## PC 22:0_20:3

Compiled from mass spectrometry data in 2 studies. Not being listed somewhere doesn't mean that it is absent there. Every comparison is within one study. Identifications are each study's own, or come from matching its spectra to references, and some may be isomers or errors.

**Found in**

basal ganglia (Mus musculus) — 2 studies
cerebellum (Mus musculus) — 2 studies
cerebral cortex (Mus musculus) — 2 studies
hippocampus (Mus musculus) — 2 studies
hypothalamus (Mus musculus) — 2 studies
medulla (Mus musculus) — 2 studies
midbrain (Mus musculus) — 2 studies
pons (Mus musculus) — 2 studies
thalamus (Mus musculus) — 2 studies
olfactory bulb (Mus musculus) — 1 study

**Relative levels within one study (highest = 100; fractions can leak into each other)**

Mus musculus: medulla 100, pons 75, cerebellum 47, thalamus 46, down to hippocampus 8

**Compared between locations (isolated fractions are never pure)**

cerebellum vs cerebral cortex — brain regions of 92-week-old wild-type C57BL/6N mice — 2.9× higher (n=16)